## Proteins co-purifying with FLAG-tagged POLR3B R103H versus empty FLAG vector 11 h after transfection of human HEK293 cells

The R103H substitution in POLR3B causes POLR3-related leukodystrophy and impairs assembly of RNA polymerase III. HEK293 cells were transiently transfected with FLAG-tagged POLR3B R103H or an empty FLAG vector and harvested 11 h later, one point in a time course of assembly. Anti-FLAG pull-downs were compared.

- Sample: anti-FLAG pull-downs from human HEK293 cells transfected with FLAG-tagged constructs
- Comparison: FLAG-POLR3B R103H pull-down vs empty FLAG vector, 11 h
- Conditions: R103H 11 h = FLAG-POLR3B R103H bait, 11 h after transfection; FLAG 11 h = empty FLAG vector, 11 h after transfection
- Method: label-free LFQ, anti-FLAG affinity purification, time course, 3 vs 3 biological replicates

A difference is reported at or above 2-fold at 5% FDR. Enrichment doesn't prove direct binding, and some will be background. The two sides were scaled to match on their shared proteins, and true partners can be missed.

Of 595 proteins tested, 51 were enriched.

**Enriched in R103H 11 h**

| gene name | name | fold | same direction in | q |
| --- | --- | --- | --- | --- |
| POLR3B | DNA-directed RNA polymerase III subunit RPC2 | 3800-fold | 3/3 | 3e-07 |
| TUFM | Elongation factor Tu, mitochondrial | 14-fold | 3/3 | 9e-05 |
| HSPD1 | 60 kDa heat shock protein, mitochondrial | 12-fold | 3/3 | 0.0001 |
| TUBA1A/TUBA3D/TUBA3C/… | Tubulin alpha-1A chain | 10-fold | 3/3 | 0.0003 |
| TUBB2B | Tubulin beta-2B chain | 9-fold | 3/3 | 3e-05 |
| TUBB | Tubulin beta chain | 7.9-fold | 3/3 | 3e-05 |
| AIFM1 | Apoptosis-inducing factor 1, mitochondrial | 6.8-fold | 3/3 | 0.0002 |
| TUBB4B | Tubulin beta-4B chain | 6.8-fold | 3/3 | 3e-05 |
| TUBA1B/TUBA4A | Tubulin alpha-1B chain | 6.8-fold | 3/3 | 3e-05 |
| BAG2 | BAG family molecular chaperone regulator 2 | 6.3-fold | 3/3 | 0.0008 |
| TUBA1C | Tubulin alpha-1C chain | 5.5-fold | 3/3 | 6e-05 |
| HSPA8 | Heat shock cognate 71 kDa protein | 4.4-fold | 3/3 | 0.0001 |
| HSPA1B/HSPA1A | Heat shock 70 kDa protein 1B | 4-fold | 3/3 | 9e-05 |
| TUBB6 | Tubulin beta-6 chain | 3.7-fold | 3/3 | 0.008 |
| CLPX | ATP-dependent clpX-like chaperone, mitochondrial | 3.3-fold | 3/3 | 0.005 |
| VIM | Vimentin | 3.2-fold | 3/3 | 0.0003 |
| POLDIP2 | Polymerase delta-interacting protein 2 | 3-fold | 3/3 | 0.002 |
| NASP | Nuclear autoantigenic sperm protein | 3-fold | 3/3 | 0.02 |
| RCN2 | Reticulocalbin-2 | 2.9-fold | 3/3 | 0.0003 |
| RPL24 | Large ribosomal subunit protein eL24 | 2.9-fold | 3/3 | 0.005 |
| RPL14 | Large ribosomal subunit protein eL14 | 2.8-fold | 3/3 | 0.006 |
| DNAJA1 | DnaJ homolog subfamily A member 1 | 2.8-fold | 3/3 | 0.004 |
| RPL4 | Large ribosomal subunit protein uL4 | 2.7-fold | 3/3 | 0.02 |
| RPL7A | Large ribosomal subunit protein eL8 | 2.7-fold | 3/3 | 0.01 |
| TRIM28 | Transcription intermediary factor 1-beta | 2.7-fold | 3/3 | 0.002 |
| HSPA9 | Stress-70 protein, mitochondrial | 2.5-fold | 3/3 | 0.002 |
| DNAJA2 | DnaJ homolog subfamily A member 2 | 2.5-fold | 3/3 | 0.005 |
| CALU | Calumenin | 2.5-fold | 3/3 | 0.007 |
| RPL3 | Large ribosomal subunit protein uL3 | 2.5-fold | 3/3 | 0.008 |
| RPL35 | Large ribosomal subunit protein uL29 | 2.4-fold | 3/3 | 0.004 |
| NDUFA4 | Cytochrome c oxidase subunit NDUFA4 | 2.4-fold | 3/3 | 0.003 |
| RPS26/RPS26P11 | Small ribosomal subunit protein eS26 | 2.4-fold | 3/3 | 0.005 |
| MATR3 | Matrin-3 | 2.2-fold | 2/2 | 0.04 |
| HSPA5 | Endoplasmic reticulum chaperone BiP | 2.2-fold | 3/3 | 0.002 |
| RPL23 | Large ribosomal subunit protein uL14 | 2.2-fold | 3/3 | 0.008 |
| HSP90AA1 | Heat shock protein HSP 90-alpha | 2.2-fold | 3/3 | 0.01 |
| HNRNPF | Heterogeneous nuclear ribonucleoprotein F | 2.2-fold | 3/3 | 0.005 |
| H1-2 | Histone H1.2 | 2.2-fold | 3/3 | 0.03 |
| NCL | Nucleolin | 2.2-fold | 3/3 | 0.03 |
| RPS27A/UBA52/UBB/… | Ubiquitin-ribosomal protein eS31 fusion protein | 2.1-fold | 3/3 | 0.006 |
| HSP90AB1 | Heat shock protein HSP 90-beta | 2.1-fold | 3/3 | 0.01 |
| PPM1A | Protein phosphatase 1A | 2.1-fold | 3/3 | 0.01 |
| HNRNPM | Heterogeneous nuclear ribonucleoprotein M | 2.1-fold | 3/3 | 0.01 |
| RUVBL1 | RuvB-like 1 | 2.1-fold | 3/3 | 0.004 |
| STIP1 | Stress-induced-phosphoprotein 1 | 2.1-fold | 3/3 | 0.02 |
| RPS18 | Small ribosomal subunit protein uS13 | 2.1-fold | 3/3 | 0.01 |

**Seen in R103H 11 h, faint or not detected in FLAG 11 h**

| gene | protein | replicates detected |
| --- | --- | --- |
| POLR3E | DNA-directed RNA polymerase III subunit RPC5 | 3/3 |
| RPL27 | Large ribosomal subunit protein eL27 | 3/3 |
| HECTD1 | E3 ubiquitin-protein ligase HECTD1 | 3/3 |
| RPL8 | Large ribosomal subunit protein uL2 | 3/3 |
| PAICS | Bifunctional phosphoribosylaminoimidazole carboxylase/phosphoribosylaminoimidazole succinocarboxamide synthetase | 3/3 |

The mutant bait co-purifies mainly with tubulins, HSP70 and HSP60 chaperones, BAG2 and ribosomal proteins. Of the Pol III subunits, POLR3E is detected with it at this time. Mitochondrial proteins such as TUFM, AIFM1 and CLPX probably bind the overexpressed bait nonspecifically.